== Whole-cell proteome of vehicle-treated human cultured cells from a FAM134B ER-phagy experiment [1-386 of 8117] ==

Human cultured cells used to study FAM134B-mediated selective autophagy of the endoplasmic reticulum were treated with DMSO vehicle only and lysed whole for proteomics. These cells serve as the baseline for treatments with mTOR, CK2 and ATR inhibitors.

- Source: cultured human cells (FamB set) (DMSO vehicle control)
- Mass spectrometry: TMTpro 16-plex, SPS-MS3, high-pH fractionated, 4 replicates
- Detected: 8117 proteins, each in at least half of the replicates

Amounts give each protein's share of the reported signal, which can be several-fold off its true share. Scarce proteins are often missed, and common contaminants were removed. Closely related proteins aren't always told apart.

- AHNAK Neuroblast differentiation-associated protein AHNAK [0.95%]
- PLEC Plectin [0.7%]
- MYH9 Myosin-9 [0.33%]
- FLNC Filamin-C [0.31%]
- PRKDC DNA-dependent protein kinase catalytic subunit [0.31%]
- MKI67 Proliferation marker protein Ki-67 [0.26%]
- ACTB Actin, cytoplasmic 1 [0.26%]
- FLNA Filamin-A [0.25%]
- HSP90AB1 Heat shock protein HSP 90-beta [0.24%]
- DYNC1H1 Cytoplasmic dynein 1 heavy chain 1 [0.23%]
- FASN Fatty acid synthase [0.22%]
- SPTAN1 Spectrin alpha chain, non-erythrocytic 1 [0.21%]
- GAPDH Glyceraldehyde-3-phosphate dehydrogenase [0.21%]
- HSPD1 60 kDa heat shock protein, mitochondrial [0.2%]
- EEF2 Elongation factor 2 [0.2%]
- SPTBN1 Spectrin beta chain, non-erythrocytic 1 [0.19%]
- VIM Vimentin [0.19%]
- TLN1 Talin-1 [0.19%]
- HSPA8 Heat shock cognate 71 kDa protein [0.19%]
- EIF3A Eukaryotic translation initiation factor 3 subunit A [0.18%]
- CLTC Clathrin heavy chain 1 [0.18%]
- TOP2A DNA topoisomerase 2-alpha [0.18%]
- PKM Pyruvate kinase PKM [0.17%]
- AHNAK2 Protein AHNAK2 [0.17%]
- HSPA4 Heat shock 70 kDa protein 4 [0.17%]
- FLNB Filamin-B [0.17%]
- RANBP2 E3 SUMO-protein ligase RanBP2 [0.16%]
- LRPPRC Leucine-rich PPR motif-containing protein, mitochondrial [0.15%]
- SNRNP200 U5 small nuclear ribonucleoprotein 200 kDa helicase [0.15%]
- ENO1 Alpha-enolase [0.15%]
- HSPA5 Endoplasmic reticulum chaperone BiP [0.15%]
- CKAP5 Cytoskeleton-associated protein 5 [0.14%]
- HSPA9 Stress-70 protein, mitochondrial [0.14%]
- EEF1A1 Elongation factor 1-alpha 1 [0.14%]
- TUBB4B Tubulin beta-4B chain [0.14%]
- VCP Transitional endoplasmic reticulum ATPase [0.14%]
- CCT5 T-complex protein 1 subunit epsilon [0.14%]
- CCT8 T-complex protein 1 subunit theta [0.14%]
- MACF1 Microtubule-actin cross-linking factor 1, isoforms 1/2/3/4/5 [0.14%]
- GCN1 Stalled ribosome sensor GCN1 [0.14%]
- CENPF Centromere protein F [0.14%]
- HNRNPM Heterogeneous nuclear ribonucleoprotein M [0.14%]
- DST Dystonin [0.14%]
- PRPF8 Pre-mRNA-processing-splicing factor 8 [0.13%]
- TPR Nucleoprotein TPR [0.13%]
- KTN1 Kinectin [0.13%]
- STIP1 Stress-induced-phosphoprotein 1 [0.13%]
- VCL Vinculin [0.13%]
- TUBA1C Tubulin alpha-1C chain [0.12%]
- FKBP4 Peptidyl-prolyl cis-trans isomerase FKBP4 [0.12%]
- SYNE2 Nesprin-2 [0.12%]
- GOLGB1 Golgin subfamily B member 1 [0.12%]
- EIF4G1 Eukaryotic translation initiation factor 4 gamma 1 [0.12%]
- PARP1 Poly [ADP-ribose] polymerase 1 [0.12%]
- EPRS1 Bifunctional glutamate/proline--tRNA ligase [0.12%]
- ACTN4 Alpha-actinin-4 [0.12%]
- MAP4 Microtubule-associated protein 4 [0.12%]
- HSP90B1 Endoplasmin [0.12%]
- SYNE1 Nesprin-1 [0.12%]
- LMNA Prelamin-A/C [0.12%]
- ANXA2 Annexin A2 [0.11%]
- ATP5F1A ATP synthase F(1) complex subunit alpha, mitochondrial [0.11%]
- HSP90AA1 Heat shock protein HSP 90-alpha [0.11%]
- DHX9 ATP-dependent RNA helicase A [0.11%]
- NES Nestin [0.11%]
- DDX5 Probable ATP-dependent RNA helicase DDX5 [0.11%]
- HNRNPU Heterogeneous nuclear ribonucleoprotein U [0.11%]
- NONO Non-POU domain-containing octamer-binding protein [0.11%]
- SFPQ Splicing factor, proline- and glutamine-rich [0.11%]
- CHD4 Chromodomain-helicase-DNA-binding protein 4 [0.11%]
- EZR Ezrin [0.11%]
- EPB41L2 Band 4.1-like protein 2 [0.11%]
- DDX21 Nucleolar RNA helicase 2 [0.11%]
- IQGAP1 Ras GTPase-activating-like protein IQGAP1 [0.11%]
- SMC1A Structural maintenance of chromosomes protein 1A [0.1%]
- NPM1 Nucleophosmin [0.1%]
- HSPH1 Heat shock protein 105 kDa [0.1%]
- MTHFD1 C-1-tetrahydrofolate synthase, cytoplasmic [0.1%]
- LMNB1 Lamin-B1 [0.1%]
- NUMA1 Nuclear mitotic apparatus protein 1 [0.1%]
- CCT2 T-complex protein 1 subunit beta [0.1%]
- HNRNPA2B1 Heterogeneous nuclear ribonucleoproteins A2/B1 [0.1%]
- NCL Nucleolin [0.1%]
- ACLY ATP-citrate synthase [0.099%]
- TFRC Transferrin receptor protein 1 [0.098%]
- P4HB Protein disulfide-isomerase [0.098%]
- PPIA Peptidyl-prolyl cis-trans isomerase A [0.097%]
- H2BC12 Histone H2B type 1-K [0.097%]
- TCP1 T-complex protein 1 subunit alpha [0.096%]
- ATP1A1 Sodium/potassium-transporting ATPase subunit alpha-1 [0.095%]
- CCT4 T-complex protein 1 subunit delta [0.094%]
- CSE1L Exportin-2 [0.093%]
- CCT3 T-complex protein 1 subunit gamma [0.092%]
- MYH10 Myosin-10 [0.091%]
- ACTN1 Alpha-actinin-1 [0.091%]
- LARS1 Leucine--tRNA ligase, cytoplasmic [0.091%]
- H4C1 Histone H4 [0.091%]
- SMC3 Structural maintenance of chromosomes protein 3 [0.089%]
- LDHB L-lactate dehydrogenase B chain [0.089%]
- MDN1 Midasin [0.088%]
- CCT7 T-complex protein 1 subunit eta [0.088%]
- SF3B1 Splicing factor 3B subunit 1 [0.088%]
- HUWE1 E3 ubiquitin-protein ligase HUWE1 [0.088%]
- CAD Multifunctional protein CAD [0.088%]
- HSPA1B Heat shock 70 kDa protein 1B [0.087%]
- HADHA Trifunctional enzyme subunit alpha, mitochondrial [0.087%]
- YWHAZ 14-3-3 protein zeta/delta [0.084%]
- XRCC5 X-ray repair cross-complementing protein 5 [0.084%]
- TCOF1 Treacle protein [0.084%]
- DDB1 DNA damage-binding protein 1 [0.083%]
- ILF3 Interleukin enhancer-binding factor 3 [0.083%]
- RRBP1 Ribosome-binding protein 1 [0.083%]
- PSMD1 26S proteasome non-ATPase regulatory subunit 1 [0.082%]
- CCT6A T-complex protein 1 subunit zeta [0.082%]
- SMC4 Structural maintenance of chromosomes protein 4 [0.082%]
- CFL1 Cofilin-1 [0.082%]
- TRIM28 Transcription intermediary factor 1-beta [0.082%]
- UBA1 Ubiquitin-like modifier-activating enzyme 1 [0.081%]
- XRCC6 X-ray repair cross-complementing protein 6 [0.081%]
- PDCD11 Protein RRP5 homolog [0.081%]
- EFTUD2 116 kDa U5 small nuclear ribonucleoprotein component [0.08%]
- RPS3A Small ribosomal subunit protein eS1 [0.08%]
- PABPC1 Polyadenylate-binding protein 1 [0.08%]
- HNRNPL Heterogeneous nuclear ribonucleoprotein L [0.08%]
- SMC2 Structural maintenance of chromosomes protein 2 [0.08%]
- PGK1 Phosphoglycerate kinase 1 [0.08%]
- SAFB Scaffold attachment factor B1 [0.079%]
- SF3B3 Splicing factor 3B subunit 3 [0.079%]
- UTP20 Small subunit processome component 20 homolog [0.079%]
- HNRNPR Heterogeneous nuclear ribonucleoprotein R [0.079%]
- HDLBP Vigilin [0.078%]
- SF3B2 Splicing factor 3B subunit 2 [0.078%]
- ATP2A2 Sarcoplasmic/endoplasmic reticulum calcium ATPase 2 [0.078%]
- MAP1B Microtubule-associated protein 1B [0.077%]
- HEATR1 HEAT repeat-containing protein 1 [0.077%]
- CUL4B Cullin-4B [0.076%]
- PDIA3 Protein disulfide-isomerase A3 [0.076%]
- COPA Coatomer subunit alpha [0.076%]
- ATP5F1B ATP synthase F(1) complex subunit beta, mitochondrial [0.076%]
- UBR4 E3 ubiquitin-protein ligase UBR4 [0.076%]
- EIF5B Eukaryotic translation initiation factor 5B [0.075%]
- BAZ1B Tyrosine-protein kinase BAZ1B [0.075%]
- CAP1 Adenylyl cyclase-associated protein 1 [0.074%]
- PSMD2 26S proteasome non-ATPase regulatory subunit 2 [0.074%]
- KIF4A Chromosome-associated kinesin KIF4A [0.074%]
- MSN Moesin [0.073%]
- NUP93 Nuclear pore complex protein Nup93 [0.073%]
- SMCHD1 Structural maintenance of chromosomes flexible hinge domain-containing protein 1 [0.073%]
- PDIA4 Protein disulfide-isomerase A4 [0.073%]
- DDX1 ATP-dependent RNA helicase DDX1 [0.072%]
- KRT18 Keratin, type I cytoskeletal 18 [0.072%]
- EIF4G2 Eukaryotic translation initiation factor 4 gamma 2 [0.072%]
- RPN1 Dolichyl-diphosphooligosaccharide--protein glycosyltransferase subunit 1 [0.072%]
- AARS1 Alanine--tRNA ligase, cytoplasmic [0.071%]
- CIT Citron Rho-interacting kinase [0.071%]
- TOP1 DNA topoisomerase 1 [0.071%]
- RNF213 E3 ubiquitin-protein ligase RNF213 [0.071%]
- SMARCA5 SWI/SNF-related matrix-associated actin-dependent regulator of chromatin subfamily A member 5 [0.07%]
- UTRN Utrophin [0.07%]
- LDHA L-lactate dehydrogenase A chain [0.069%]
- KPNB1 Importin subunit beta-1 [0.069%]
- HNRNPK Heterogeneous nuclear ribonucleoprotein K [0.069%]
- ZNF638 Zinc finger protein 638 [0.069%]
- IMMT MICOS complex subunit MIC60 [0.069%]
- RPS3 Small ribosomal subunit protein uS3 [0.069%]
- HYOU1 Hypoxia up-regulated protein 1 [0.069%]
- SUPT16H FACT complex subunit SPT16 [0.069%]
- MTREX Exosome RNA helicase MTR4 [0.069%]
- SND1 Staphylococcal nuclease domain-containing protein 1 [0.069%]
- PDS5A Sister chromatid cohesion protein PDS5 homolog A [0.069%]
- PRRC2C Protein PRRC2C [0.068%]
- NCAPD2 Condensin complex subunit 1 [0.068%]
- ANXA6 Annexin A6 [0.068%]
- RAD50 DNA repair protein RAD50 [0.067%]
- NASP Nuclear autoantigenic sperm protein [0.067%]
- RPS4X Small ribosomal subunit protein eS4, X isoform [0.067%]
- IPO5 Importin-5 [0.067%]
- EEF1G Elongation factor 1-gamma [0.066%]
- VDAC1 Non-selective voltage-gated ion channel VDAC1 [0.066%]
- PA2G4 Proliferation-associated protein 2G4 [0.066%]
- DNMT1 DNA (cytosine-5)-methyltransferase 1 [0.066%]
- ADAR Double-stranded RNA-specific adenosine deaminase [0.066%]
- XPO1 Exportin-1 [0.066%]
- AHCY Adenosylhomocysteinase [0.065%]
- EIF4A1 Eukaryotic initiation factor 4A-I [0.065%]
- TRRAP Transformation/transcription domain-associated protein [0.065%]
- H1-2 Histone H1.2 [0.065%]
- DDX3X ATP-dependent RNA helicase DDX3X [0.065%]
- NPEPPS Puromycin-sensitive aminopeptidase [0.065%]
- IARS1 Isoleucine--tRNA ligase, cytoplasmic [0.065%]
- ANLN Anillin [0.065%]
- RPS2 Small ribosomal subunit protein uS5 [0.065%]
- ERC1 ELKS/Rab6-interacting/CAST family member 1 [0.065%]
- KIF5B Kinesin-1 heavy chain [0.065%]
- PSMC3 26S proteasome regulatory subunit 6A [0.064%]
- EIF3B Eukaryotic translation initiation factor 3 subunit B [0.064%]
- GMPS GMP synthase [glutamine-hydrolyzing] [0.064%]
- CAND1 Cullin-associated NEDD8-dissociated protein 1 [0.064%]
- RBMX RNA-binding motif protein, X chromosome [0.064%]
- DNAJC13 DnaJ homolog subfamily C member 13 [0.064%]
- TP53BP1 TP53-binding protein 1 [0.064%]
- EIF4B Eukaryotic translation initiation factor 4B [0.064%]
- AP2B1 AP-2 complex subunit beta [0.064%]
- RRP12 RRP12-like protein [0.064%]
- RARS1 Arginine--tRNA ligase, cytoplasmic [0.064%]
- GART Trifunctional purine biosynthetic protein adenosine-3 [0.063%]
- CALR Calreticulin [0.063%]
- AKAP12 A-kinase anchor protein 12 [0.063%]
- CTNNA1 Catenin alpha-1 [0.063%]
- SLC25A5 ADP/ATP translocase 2 [0.063%]
- MDH2 Malate dehydrogenase, mitochondrial [0.062%]
- RPL4 Large ribosomal subunit protein uL4 [0.062%]
- HK1 Hexokinase-1 [0.062%]
- IMPDH2 Inosine-5'-monophosphate dehydrogenase 2 [0.062%]
- RPL5 Large ribosomal subunit protein uL18 [0.061%]
- SON Protein SON [0.061%]
- USP7 Ubiquitin carboxyl-terminal hydrolase 7 [0.061%]
- YARS1 Tyrosine--tRNA ligase, cytoplasmic [0.061%]
- CKAP4 Cytoskeleton-associated protein 4 [0.061%]
- CCAR2 Cell cycle and apoptosis regulator protein 2 [0.061%]
- MATR3 Matrin-3 [0.061%]
- MYOF Myoferlin [0.061%]
- TUFM Elongation factor Tu, mitochondrial [0.061%]
- SFN 14-3-3 protein sigma [0.061%]
- SERBP1 SERPINE1 mRNA-binding protein 1 [0.061%]
- EIF3C Eukaryotic translation initiation factor 3 subunit C [0.061%]
- MYBBP1A Myb-binding protein 1A [0.061%]
- ITGB1 Integrin beta-1 [0.061%]
- RPL3 Large ribosomal subunit protein uL3 [0.061%]
- MCM6 DNA replication licensing factor MCM6 [0.06%]
- GDI2 Rab GDP dissociation inhibitor beta [0.06%]
- KARS1 Lysine--tRNA ligase [0.059%]
- DCTN1 Dynactin subunit 1 [0.059%]
- GOT2 Aspartate aminotransferase, mitochondrial [0.059%]
- TARS1 Threonine--tRNA ligase 1, cytoplasmic [0.059%]
- PCBP1 Poly(rC)-binding protein 1 [0.059%]
- RAB1A Ras-related protein Rab-1A [0.059%]
- GEMIN5 Gem-associated protein 5 [0.059%]
- GOLGA4 Golgin subfamily A member 4 [0.059%]
- CANX Calnexin [0.059%]
- NAA15 N-alpha-acetyltransferase 15, NatA auxiliary subunit [0.059%]
- CSDE1 Cold shock domain-containing protein E1 [0.059%]
- NOLC1 Nucleolar and coiled-body phosphoprotein 1 [0.059%]
- KIF11 Kinesin-like protein KIF11 [0.059%]
- SSB Lupus La protein [0.058%]
- HMGCS1 Hydroxymethylglutaryl-CoA synthase, cytoplasmic [0.058%]
- MCM4 DNA replication licensing factor MCM4 [0.058%]
- RECQL ATP-dependent DNA helicase Q1 [0.058%]
- EEA1 Early endosome antigen 1 [0.057%]
- QARS1 Glutamine--tRNA ligase [0.057%]
- MCM3 DNA replication licensing factor MCM3 [0.057%]
- HNRNPA1 Heterogeneous nuclear ribonucleoprotein A1 [0.057%]
- NOP2 28S rRNA (cytosine(4447)-C(5))-methyltransferase [0.057%]
- ECPAS Proteasome adapter and scaffold protein ECM29 [0.057%]
- DHX15 ATP-dependent RNA helicase DHX15 [0.057%]
- NUDC Nuclear migration protein nudC [0.056%]
- MCM2 DNA replication licensing factor MCM2 [0.056%]
- PRDX1 Peroxiredoxin-1 [0.056%]
- GARS1 Glycine--tRNA ligase [0.056%]
- TRIO Triple functional domain protein [0.056%]
- VPS13C Intermembrane lipid transfer protein VPS13C [0.056%]
- RPLP0 Large ribosomal subunit protein uL10 [0.056%]
- TAGLN2 Transgelin-2 [0.056%]
- NNT NAD(P) transhydrogenase, mitochondrial [0.056%]
- BPTF Nucleosome-remodeling factor subunit BPTF [0.056%]
- HNRNPC Heterogeneous nuclear ribonucleoproteins C1/C2 [0.055%]
- LMNB2 Lamin-B2 [0.055%]
- VARS1 Valine--tRNA ligase [0.055%]
- SF3A1 Splicing factor 3A subunit 1 [0.055%]
- SMARCC1 SWI/SNF complex subunit SMARCC1 [0.055%]
- RSL1D1 Ribosomal L1 domain-containing protein 1 [0.055%]
- RANGAP1 Ran GTPase-activating protein 1 [0.055%]
- NSF Vesicle-fusing ATPase [0.054%]
- TXLNA Alpha-taxilin [0.054%]
- NUP205 Nuclear pore complex protein Nup205 [0.054%]
- TPM1 Tropomyosin alpha-1 chain [0.054%]
- MCM5 DNA replication licensing factor MCM5 [0.054%]
- RPL7A Large ribosomal subunit protein eL8 [0.054%]
- CNOT1 CCR4-NOT transcription complex subunit 1 [0.054%]
- COPB1 Coatomer subunit beta [0.054%]
- ACIN1 Apoptotic chromatin condensation inducer in the nucleus [0.054%]
- POLR2A DNA-directed RNA polymerase II subunit RPB1 [0.054%]
- ALDOA Fructose-bisphosphate aldolase A [0.054%]
- TOMM70 Mitochondrial import receptor subunit TOM70 [0.054%]
- CCAR1 Cell division cycle and apoptosis regulator protein 1 [0.054%]
- PSMD3 26S proteasome non-ATPase regulatory subunit 3 [0.054%]
- AKAP9 A-kinase anchor protein 9 [0.053%]
- HNRNPD Heterogeneous nuclear ribonucleoprotein D0 [0.053%]
- TKT Transketolase [0.053%]
- LIMA1 LIM domain and actin-binding protein 1 [0.053%]
- MAP1A Microtubule-associated protein 1A [0.053%]
- COPB2 Coatomer subunit beta' [0.053%]
- MYO1C Unconventional myosin-Ic [0.053%]
- RPS10 Small ribosomal subunit protein eS10 [0.053%]
- AHCTF1 Protein ELYS [0.053%]
- ESYT1 Extended synaptotagmin-1 [0.053%]
- MYO1B Unconventional myosin-Ib [0.053%]
- GANAB Neutral alpha-glucosidase AB [0.053%]
- RRM2 Ribonucleoside-diphosphate reductase subunit M2 [0.052%]
- GTF3C1 General transcription factor 3C polypeptide 1 [0.052%]
- MTHFD1L Monofunctional C1-tetrahydrofolate synthase, mitochondrial [0.052%]
- SEPTIN9 Septin-9 [0.052%]
- OPA1 Dynamin-like GTPase OPA1, mitochondrial [0.052%]
- NAT10 RNA cytidine acetyltransferase [0.052%]
- EIF5 Eukaryotic translation initiation factor 5 [0.052%]
- TPI1 Triosephosphate isomerase [0.052%]
- PLS3 Plastin-3 [0.052%]
- SYMPK Symplekin [0.052%]
- PUF60 Poly(U)-binding-splicing factor PUF60 [0.052%]
- PDCD6IP Programmed cell death 6-interacting protein [0.051%]
- HNRNPDL Heterogeneous nuclear ribonucleoprotein D-like [0.051%]
- KPNA2 Importin subunit alpha-1 [0.051%]
- NUP98 Nuclear pore complex protein Nup98-Nup96 [0.051%]
- HNRNPH1 Heterogeneous nuclear ribonucleoprotein H [0.051%]
- MDH1 Malate dehydrogenase, cytoplasmic [0.051%]
- RTCB RNA-splicing ligase RtcB homolog [0.051%]
- IGF2R Cation-independent mannose-6-phosphate receptor [0.051%]
- FSCN1 Fascin [0.051%]
- RIF1 Telomere-associated protein RIF1 [0.051%]
- ROCK2 Rho-associated protein kinase 2 [0.051%]
- HSPE1 10 kDa heat shock protein, mitochondrial [0.051%]
- YWHAE 14-3-3 protein epsilon [0.051%]
- ACACA Acetyl-CoA carboxylase 1 [0.05%]
- NOP56 Nucleolar protein 56 [0.05%]
- ACO2 Aconitate hydratase, mitochondrial [0.05%]
- YLPM1 YLP motif-containing protein 1 [0.05%]
- LGALS1 Galectin-1 [0.05%]
- USP5 Ubiquitin carboxyl-terminal hydrolase 5 [0.05%]
- ALDH18A1 Delta-1-pyrroline-5-carboxylate synthase [0.05%]
- DDX18 ATP-dependent RNA helicase DDX18 [0.05%]
- SPAG9 C-Jun-amino-terminal kinase-interacting protein 4 [0.05%]
- NCKAP1 Nck-associated protein 1 [0.049%]
- ATIC Bifunctional purine biosynthesis protein ATIC [0.049%]
- EIF2S1 Eukaryotic translation initiation factor 2 subunit 1 [0.049%]
- THOC2 THO complex subunit 2 [0.049%]
- UGGT1 UDP-glucose:glycoprotein glucosyltransferase 1 [0.049%]
- DARS1 Aspartate--tRNA ligase, cytoplasmic [0.049%]
- PNN Pinin [0.049%]
- ANXA1 Annexin A1 [0.049%]
- DNM1L Dynamin-1-like protein [0.049%]
- PFN1 Profilin-1 [0.049%]
- SHMT2 Serine hydroxymethyltransferase, mitochondrial [0.049%]
- RPS27A Ubiquitin-ribosomal protein eS31 fusion protein [0.049%]
- KIF2C Kinesin-like protein KIF2C [0.049%]
- PSMD11 26S proteasome non-ATPase regulatory subunit 11 [0.049%]
- SRRT Serrate RNA effector molecule homolog [0.049%]
- PSMC1 26S proteasome regulatory subunit 4 [0.048%]
- AFG3L2 Mitochondrial inner membrane m-AAA protease component AFG3L2 [0.048%]
- NSUN2 RNA cytosine C(5)-methyltransferase NSUN2 [0.048%]
- YWHAG 14-3-3 protein gamma [0.048%]
- PSMC2 26S proteasome regulatory subunit 7 [0.048%]
- TJP1 Tight junction protein 1 [0.048%]
- SYNCRIP Heterogeneous nuclear ribonucleoprotein Q [0.048%]
- GPI Glucose-6-phosphate isomerase [0.048%]
- CLUH Clustered mitochondria protein homolog [0.048%]
- DDX46 Probable ATP-dependent RNA helicase DDX46 [0.048%]
- LARP1 La-related protein 1 [0.048%]
- SLTM SAFB-like transcription modulator [0.048%]
- RPL13A Large ribosomal subunit protein uL13 [0.048%]
- TRAP1 Heat shock protein 75 kDa, mitochondrial [0.047%]
- ROCK1 Rho-associated protein kinase 1 [0.047%]
- PRPF6 Pre-mRNA-processing factor 6 [0.047%]
- RACK1 Small ribosomal subunit protein RACK1 [0.047%]
- PGD 6-phosphogluconate dehydrogenase, decarboxylating [0.047%]
- KIF23 Kinesin-like protein KIF23 [0.047%]
- TRIP11 Thyroid receptor-interacting protein 11 [0.047%]
- VDAC2 Non-selective voltage-gated ion channel VDAC2 [0.047%]
- DPYSL2 Dihydropyrimidinase-related protein 2 [0.047%]
- SRP54 Signal recognition particle subunit SRP54 [0.047%]
- XRN2 5'-3' exoribonuclease 2 [0.046%]
- PHF3 PHD finger protein 3 [0.046%]
- PHB1 Prohibitin 1 [0.046%]
- GCC2 GRIP and coiled-coil domain-containing protein 2 [0.046%]
- DNAJC7 DnaJ homolog subfamily C member 7 [0.046%]
- IPO7 Importin-7 [0.046%]
- HNRNPA3 Heterogeneous nuclear ribonucleoprotein A3 [0.046%]
- EPB41L3 Band 4.1-like protein 3 [0.046%]
- ABCF1 ATP-binding cassette sub-family F member 1 [0.046%]
- KHSRP Far upstream element-binding protein 2 [0.046%]
- HSPB1 Heat shock protein beta-1 [0.046%]
- HADHB Trifunctional enzyme subunit beta, mitochondrial [0.046%]
- MYO18A Unconventional myosin-XVIIIa [0.046%]
- OGDH 2-oxoglutarate dehydrogenase complex component E1 [0.046%]
- NOMO1 BOS complex subunit NOMO1 [0.046%]
- EIF3L Eukaryotic translation initiation factor 3 subunit L [0.046%]
- THRAP3 Thyroid hormone receptor-associated protein 3 [0.046%]

Abundant cytoskeletal and scaffold proteins (AHNAK, plectin, myosin-9, filamins) sit at the top, followed by chaperones, glycolytic enzymes and translation factors. Ki-67 and topoisomerase 2-alpha rank high, as expected for dividing cells.